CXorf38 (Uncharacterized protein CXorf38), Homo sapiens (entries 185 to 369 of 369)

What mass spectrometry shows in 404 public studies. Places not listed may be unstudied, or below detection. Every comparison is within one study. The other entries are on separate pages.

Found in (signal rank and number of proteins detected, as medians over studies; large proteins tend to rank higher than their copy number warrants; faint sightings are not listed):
• placenta barrier model [rank 4000 of 7000 (1 study)]
• MDA-MB-231 cells [rank 4000 of 7000 (9 studies, middle half 3500 to 4500)]
• 2-cell embryo [rank 3700 of 6100 (1 study)]
• RC-K8 cells [rank 4200 of 7800 (1 study)]
• liver sinusoidal endothelial cells [rank 3900 of 6800 (1 study)]
• vertebra [rank 3600 of 5700 (1 study)]
• HEK293 cells [rank 4000 of 7200 (22 studies, middle half 3200 to 4800)]
• ME-1 cells [rank 3600 of 5800 (1 study)]
• breast tumor [rank 3600 of 5800 (2 studies, 2700 to 4600)]
• IGROV1 cells [rank 3400 of 5200 (1 study)]
• lung [rank 4700 of 9800 (2 studies)]
• K562 cells [rank 4200 of 7600 (10 studies, middle half 3400 to 4800)]
• pelvis [rank 3500 of 5400 (1 study)]
• Caco-2 cells (Homo sapiens with Severe acute respiratory syndrome coronavirus 2) [rank 3800 of 6100 (2 studies, 3300 to 4200)]
• brain endothelial cells [rank 4400 of 8500 (1 study)]
• A549-ACE2 cells (Homo sapiens with Severe acute respiratory syndrome coronavirus 2) [rank 3500 of 5200 (1 study)]
• ovarian clear cell carcinoma cells [rank 3800 of 6100 (1 study)]
• embryoid bodies [rank 4600 of 8900 (1 study)]
• kidney endothelial cells [rank 4500 of 8500 (1 study)]
• liver [rank 3800 of 6100 (3 studies, 3100 to 4800)]
• HT-1080 cells [rank 4500 of 8500 (2 studies, 4200 to 4800)]
• MM.1S cells [rank 3900 of 6400 (6 studies, 3000 to 4600)]
• glioblastoma [rank 4500 of 8300 (2 studies, 4200 to 4800)]
• 22Rv1 cells [rank 3800 of 6000 (3 studies, 2900 to 4000)]
• A549-hACE2 cells (Homo sapiens with Severe acute respiratory syndrome coronavirus 2) [rank 4000 of 6700 (1 study)]
• HT-29 cells [rank 4700 of 9100 (3 studies, 4600 to 5700)]
• lentoid bodies [rank 4600 of 8700 (1 study)]
• LPS141 cells [rank 4000 of 6600 (1 study)]
• MEG-01 cells [rank 4200 of 7300 (2 studies, 4200 to 4300)]
• AsPC-1 cells [rank 4100 of 6700 (1 study)]
• KG-1a cells [rank 3900 of 6000 (1 study)]
• tumor pericytes [rank 3700 of 5600 (1 study)]
• HaCaT cells [rank 4600 of 8400 (3 studies, 3800 to 5000)]
• dermal fibroblasts [rank 4000 of 6400 (3 studies, 3100 to 4200)]
• HCT116 cells [rank 4300 of 7200 (9 studies, middle half 3600 to 4600)]
• OCI-AML3 cells [rank 3900 of 6000 (1 study)]
• hTERT RPE-1 cells [rank 4500 of 7800 (2 studies, 3400 to 5600)]
• cerebral organoids [rank 4400 of 7500 (3 studies, 3200 to 5100)]
• cholangiocytes [rank 4400 of 7500 (1 study)]
• Calu-3 cells (Homo sapiens with Severe acute respiratory syndrome coronavirus 2) [rank 4400 of 7400 (3 studies, 4200 to 4500)]
• cultured cancer cells [rank 4600 of 8300 (1 study)]
• HFFF-TERT fibroblasts (Homo sapiens with Vaccinia virus) [rank 4200 of 6900 (2 studies, 2800 to 5700)]
• SNU-423 cells [rank 4100 of 6600 (1 study)]
• K029A cells [rank 4200 of 6600 (1 study)]
• MOLM-13 cells [rank 4500 of 7600 (2 studies, 3800 to 5200)]
• bone marrow mesenchymal stem cells [rank 4300 of 7100 (1 study)]
• DU145 cells [rank 4100 of 6200 (2 studies, 3900 to 4200)]
• mesangial cells [rank 4300 of 6800 (1 study)]
• tumor [rank 4100 of 6200 (1 study)]
• aortic endothelial cells [rank 4800 of 8600 (1 study)]
• A2780 cells [rank 4500 of 7600 (2 studies, 4000 to 5000)]
• lung endothelial cells [rank 4800 of 8500 (1 study)]
• LNCaP cells [rank 4600 of 7700 (2 studies, 4300 to 4800)]
• liver endothelial cells [rank 4800 of 8400 (1 study)]
• A431 cells [rank 4600 of 8000 (2 studies, 4200 to 5100)]
• sperm [rank 4300 of 6800 (2 studies, 3500 to 5100)]
• Calu-3 cells [rank 4500 of 7400 (2 studies, 4400 to 4600)]
• LS180 cells [rank 5500 of 11000 (1 study)]
• skin organoid epidermis [rank 4400 of 7100 (1 study)]
• PANC-1 cells [rank 4900 of 8600 (1 study)]
• EA.hy926 cells [rank 4700 of 7900 (2 studies, 4600 to 4700)]
• U-87 MG cells [rank 4700 of 7900 (2 studies, 4400 to 4900)]
• glioma stem cells [rank 4800 of 8500 (2 studies, 3200 to 6500)]
• MRC-5 cells [rank 4100 of 5900 (1 study)]
• embryonic stem cells [rank 5000 of 8900 (3 studies, 5000 to 5600)]
• pancreatic tumor [rank 4800 of 8200 (2 studies, 4200 to 5400)]
• enteroids [rank 4200 of 6300 (1 study)]
• colorectal tumor [rank 4800 of 8000 (2 studies, 3900 to 5700)]
• LP-1 cells [rank 4800 of 8100 (1 study)]
• BT-549 cells [rank 4600 of 7200 (2 studies, 4400 to 4800)]
• blood outgrowth endothelial cells [rank 4900 of 8300 (1 study)]
• transplanted colon organoids [rank 4400 of 6700 (1 study)]
• CD34+ hematopoietic stem/progenitor cells [rank 4500 of 7000 (1 study)]
• cardiac endothelial cells [rank 4900 of 8400 (1 study)]
• cortical organoids [rank 4200 of 6100 (1 study)]
• WM239A cells [rank 4600 of 7200 (1 study)]
• HEK293 Flp-In cells [rank 5000 of 8400 (1 study)]
• RCC4 cells [rank 4300 of 6300 (1 study)]
• breast [rank 4700 of 7300 (1 study)]
• mammary xenograft tumor (Homo sapiens with Mus musculus) [rank 5000 of 8300 (1 study)]
• A549 cells (Homo sapiens with Simian adenovirus Y25 with Severe acute respiratory syndrome coronavirus 2) [rank 4500 of 6400 (1 study)]
• 1BR3-hTERT cells [rank 4800 of 7400 (1 study)]
• LNCaP AI cells [rank 4600 of 6700 (1 study)]
• OVCAR-8 cells [rank 4600 of 6600 (1 study)]
• neural progenitor cells [rank 4800 of 7300 (3 studies, 3200 to 5000)]
• giant cell tumor of bone cells [rank 4800 of 7000 (1 study)]
• BLM cells [rank 5100 of 7700 (1 study)]
• RKO cells [rank 4800 of 7000 (3 studies, 4100 to 5000)]
• Flp-In 293 cells [rank 5100 of 7700 (1 study)]
• osteosarcoma cells [rank 4900 of 7100 (1 study)]
• endothelial colony forming cells [rank 5400 of 8300 (1 study)]
• iPSC-derived retinal pigment epithelium [rank 5100 of 7600 (1 study)]
• T-ALL cells [rank 5100 of 7500 (1 study)]
• iPSC-derived cardiomyocytes [rank 5600 of 8800 (2 studies, 4100 to 7000)]
• induced neurons [rank 5600 of 8700 (2 studies, 5200 to 6000)]
• HMC3 cells [rank 5500 of 8200 (1 study)]
• D283 Med cells [rank 6000 of 9600 (1 study)]
• foreskin fibroblasts [rank 5800 of 9000 (1 study)]
• iPSC-derived neural cells [rank 5600 of 8300 (1 study)]
• MDA-MB-468 cells [rank 6500 of 11000 (1 study)]
• head and neck squamous cell carcinoma tumor [rank 6100 of 9200 (1 study)]
• Flp-In T-REx 293 cells [rank 5800 of 8300 (1 study)]

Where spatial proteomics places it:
• cytosol [U2OS cells, HEK293 cells, SGBS preadipocytes, A549 cells]

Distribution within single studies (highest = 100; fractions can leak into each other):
• MDA-MB-157 cells 100, CAL-51 cells 92, T47D cells 86, SUM149PT cells 76, down to HCC1419 cells 43
• SD-1 cells 100, SKM-1 cells 57, MM6 cells 52, ML-2 cells 49, down to THP-1 cells 23
• Jurkat cells 100, SK-N-AS cells 73, HEK293T cells 68, CAL-33 cells 37
• SNU-387 cells 100, HLE cells 71, HLF cells 71, HuH-6 cells 68, down to HepG2 cells 9
• Jurkat cells 100, MCF7 cells 62, SK-MEL-147 cells 53, NCI-H1975 cells 50, down to NCI-H2030 cells 7
• Panc 10.05 cells 100, AsPC-1 cells 66, HPAC cells 35, PANC-1 cells 23, down to MIA PaCa-2 cells 9
• Jurkat cells 100, U2OS cells 77, MCF7 cells 68, GAMG cells 53, down to A549 cells 12
• SNU-387 cells 100, HLE cells 72, HLF cells 71, Huh-6 cells 69, down to HepG2 cells 10
• fractions of HEK293T cells: whole 100, microsomes 54, SEC61b-positive ER membrane vesicles 54

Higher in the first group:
• EBV infection (4 days) vs uninfected [primary B cells isolated from human peripheral blood and cultured]: 1.4x (n=3)
• triple-negative breast tumor vs matched adjacent non-tumor tissue [surgically resected breast tissue from patients with triple-negative breast cancer]: 1.6x (n=9)
• cortical organoids (IDMA medium) vs undifferentiated iPSCs [10-week cortical organoids differentiated from human induced pluripotent stem cells vs human induced pluripotent stem cells (UCLiOO017-A-1 line)]: 2.4x (n=3)
• rosiglitazone vs solvent control [adipocytes differentiated in culture from stromal vascular fraction cells of human subcutaneous adipose tissue]: 1.6x (n=7)
• gefitinib-resistant HCC827/GR vs parental HCC827 [human HCC827 lung adenocarcinoma cells]: 1.8x (n=3)
• SMARCA4 knockdown vs control [human HDMB03 Group 3 medulloblastoma cells]: 2.4x (n=4)
• COX6B1 knockout vs wild type [human HEK293 cells]: 1.7x (n=3)
• MG132 vs DMSO in cysteine-free medium [human HEK293T cells]: 1.6x (n=4)
• narciclasine (24 h) vs DMSO [human HMC3 microglial cells]: 3.6x (n=3)
• Torin2 (24 h) vs DMSO [human HMC3 microglial cells]: 5.7x (n=3)
• day 17 of differentiation vs day 0 [human induced pluripotent stem cells differentiated into keratinocytes in culture]: 2x (n=5)
• IFNγ plus LPS (48 h) vs untreated [macrophages differentiated from human induced pluripotent stem cells]: 1.7x (n=3)
• IFNγ plus LPS vs IL-4 (48 h) [macrophages differentiated from human induced pluripotent stem cells]: 1.7x (n=3)
• CTL019 CAR-T cells (3 days) vs no CAR-T cells, non-targeting control [human JeKo-1 mantle cell lymphoma cells with CRISPR activation]: 1.5x (n=3)
• lymphocyte-rich hepatocellular carcinoma vs adjacent normal tissue [formalin-fixed paraffin-embedded liver tissue from patients with hepatocellular carcinoma]: 2x (n=13)
• long-term estrogen-deprived (LTED) vs parental, both serum-starved and unstimulated [human MCF7 breast cancer cells]: 1.9x (n=3)
• long-term estrogen-deprived (LTED) cells in their own estrogen-free medium vs parental cells in normal medium [human MCF7 breast cancer cells]: 1.9x (n=3)
• long-term estrogen deprivation vs parental regular medium [human MCF7 breast cancer cells]: 2x (n=3)
• radioresistant vs parental (radiosensitive) [human MDA-MB-231 triple-negative breast cancer cells]: 1.7x (n=3)
• IGF1 supplementation vs none, day 10 of differentiation [primary human myotubes differentiated in culture from skeletal muscle myoblasts in serum-free medium]: 2.8x (n=4)
• day 120 vs day 40 in hSYN1::dTomato+ neurons [hSYN1::dTomato-positive cells FACS-sorted from telencephalic organoids grown from human H9 dual reporter stem cells]: 1.3x (n=3)
• palbociclib alone (enlarged) vs palbociclib plus Torin1 for 6 days [human RPE1 cells arrested in G1 with palbociclib]: 1.6x (n=3)
• enlarged cells vs contact-inhibited cells, both in palbociclib for 6 days [human RPE1 cells arrested in G1 with palbociclib]: 1.4x (n=3)
• hypoxia vs normoxia, both at pH 6.4 [human SW1222 colorectal cancer cells]: 1.6x (n=3)
• acidic pH 6.4 vs pH 7.4, both in hypoxia [human SW1222 colorectal cancer cells]: 1.8x (n=3)

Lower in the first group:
• omipalisib vs DMSO [CT5-3hTERT cancer-associated fibroblast spheroids]: 1.6x (n=3)
• polychromatophilic stage vs late basophilic stage [FACS-sorted erythroid cells from in vitro differentiation of human CD34+ hematopoietic stem and progenitor cells]: 4x (n=4)
• chronic heat stress 39 °C for 1 day vs 37 °C, wild type [human HEK293T cells]: 1.9x (n=3)
• MG132 (from 2 h after infection) vs no MG132, in vaccinia virus infection at 12 h [human HFFF-TERT fibroblasts]: 2x (n=3)
• venetoclax-azacitidine resistant subline vs parental [human HL-60 acute myeloid leukemia cells]: 1.5x (n=4)
• RSL3 vs vehicle (DMSO) [human HT-1080 fibrosarcoma cells]: 1.3x (n=3)
• PSTK knockout vs wild type [human HT-1080 cells]: 1.9x (n=5)
• Ngn2-induced neurons (18 days) vs hiPSCs [human hiPSC-derived Ngn2-induced neurons vs human hiPSCs]: 5.7x (n=2)
• day 7 of neuronal differentiation vs undifferentiated iPSCs [human KOLF2.1J iPSCs differentiated into neurons in culture]: 2x (n=5)
• day 10 of neuronal differentiation vs undifferentiated iPSCs [human KOLF2.1J iPSCs differentiated into neurons in culture]: quantified only in day 0 (n=5)
• day 21 of neuronal differentiation vs undifferentiated iPSCs [human KOLF2.1J iPSCs differentiated into neurons in culture]: 5.3x (n=5)
• day 7 of differentiation vs day 0 iPSCs [human Ff-I01 iPSCs differentiated into hepatocyte-like cells in 2D culture]: 1.5x (n=3)
• day 9 of differentiation vs day 0 iPSCs [human Ff-I01 iPSCs differentiated into hepatocyte-like cells in 2D culture]: 1.5x (n=3)
• day 11 of differentiation vs day 0 iPSCs [human Ff-I01 iPSCs differentiated into hepatocyte-like cells in 2D culture]: 1.7x (n=3)
• day 17 of differentiation vs day 0 iPSCs [human Ff-I01 iPSCs differentiated into hepatocyte-like cells in 2D culture]: 2.4x (n=2)
• basal-out suspension culture vs Matrigel culture, both in differentiation medium for 6 days [human jejunal enteroids derived from adult stem cells]: 3.5x (n=4)
• apical-out suspension culture vs Matrigel culture, both in differentiation medium for 6 days [human jejunal enteroids derived from adult stem cells]: 2.6x (n=4)
• PUM2 siRNA vs non-targeting siRNA [human KGN granulosa tumor cells]: 2x (n=3)
• differentiation day 2 (48 h) vs proliferating myoblasts (day -1) [immortalized human KM155C25 skeletal muscle satellite cells]: 1.3x (n=3)
• differentiation day 3 (72 h) vs proliferating myoblasts (day -1) [immortalized human KM155C25 skeletal muscle satellite cells]: 1.3x (n=3)
• differentiation day 4 (96 h) vs proliferating myoblasts (day -1) [immortalized human KM155C25 skeletal muscle satellite cells]: 1.4x (n=3)
• palbociclib (7 days) vs DMSO, in serum-containing medium [human MDA-MB-231 breast cancer cells]: 1.4x (n=2)
• palbociclib (7 days) vs DMSO, serum-free medium for the last 24 h [human MDA-MB-231 breast cancer cells]: 1.4x (n=3)
• JPH203 vs untreated [human MIA PaCa-2 pancreatic cancer cells]: 1.5x (n=3)
• E14 (1 µM, 18 h) vs DMSO [human MM.1S multiple myeloma cells]: 2.1x (n=4)
• 100 nM crenolanib vs DMSO control [human MOLM-14 acute myeloid leukemia cells]: 1.3x (n=3)
• crenolanib plus HPI-1 combination vs DMSO control [human MOLM-14 acute myeloid leukemia cells]: 1.3x (n=3)
• 500 nM brequinar (7 days) vs DMSO [human PaTu-8902 pancreatic cancer cells]: 1.6x (n=3)
• 5 uM brequinar (7 days) vs DMSO [human PaTu-8902 pancreatic cancer cells]: 1.4x (n=3)
• day 8 vs day 0 of neuronal induction, 3D culture [human ReNcell neural stem cells differentiated into neurons]: 1.3x (n=2)
• palbociclib 6 days vs 2 days [human RPE1 cells arrested in G1 with palbociclib]: 1.3x (n=3)
• 10 µM TBBPA vs DMSO (8 days) [in vitro differentiated human SGBS adipocytes]: 1.5x (n=4)
• MZ1-resistant vs parental [human SUM159 breast cancer cells]: 1.5x (n=4)
• temozolomide for 6 days vs untreated [human U251 glioblastoma cells under continuous temozolomide treatment]: 2.3x (n=5)

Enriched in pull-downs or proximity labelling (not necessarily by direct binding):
• anti-TMEM160 co-IP vs no-antibody control [anti-TMEM160 co-immunoprecipitation from human A549 lung adenocarcinoma cells]: 16x (n=3)
• anti-ZNF768 antibody pull-down vs anti-Pes1 control antibody pull-down [anti-immunoprecipitates from human Raji cells]: quantified only in Raji ZNF768 IP (n=3)
• anti-ZNF768 antibody pull-down vs anti-Pes1 control antibody pull-down [anti-immunoprecipitates from human U2OS cells]: quantified only in U2OS ZNF768 IP (n=3)

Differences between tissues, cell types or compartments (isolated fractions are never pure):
• nucleus vs cytosol, resting cells [Homo sapiens CD4+ T cells]: 4x lower (n=3)
• membrane/organelle fraction vs cytosol, resting cells [Homo sapiens CD4+ T cells]: 2.8x lower (n=3)
• nuclear fraction vs cytoplasmic fraction [Homo sapiens HEK293F cells]: 3.2x lower (n=4)
• microsomes vs cell lysate [human HEK293T cells expressing cleavable epitope-tagged SEC61b]: 1.9x lower (n=3)
• HepG2 cells vs PH5CH hepatocytes [Homo sapiens]: 5.3x lower (n=3)

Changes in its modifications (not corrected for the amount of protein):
• T314 phosphorylation (Q8TB03): 30 min anti-IgM stimulation vs unstimulated, both with DMSO solvent [human BL-2 Burkitt lymphoma cells]: 1.3x lower (n=2)
• T314 phosphorylation (Q8TB03): activation for 6 h vs unstimulated [human Jurkat T cells]: 1.8x lower (n=3)
• T314 phosphorylation (Q8TB03): brigatinib (2.5 µM, 24 h) vs untreated [human OVCAR-8 ovarian cancer cells]: 1.3x higher (n=3)
• T314 phosphorylation (Q8TB03): vvDD-IL2 vaccinia virus infection vs mock [human PANC-1 pancreatic carcinoma cells]: 1.7x lower (n=4)
• T314 phosphorylation (Q8TB03): SCF (30 min) vs untreated [human skin-derived mast cells cultured from skin]: 2.3x lower (n=3)
• T314 phosphorylation (Q8TB03): SCF (30 min) vs untreated [human skin-derived mast cells cultured from foreskin tissue]: 2.3x lower (n=3)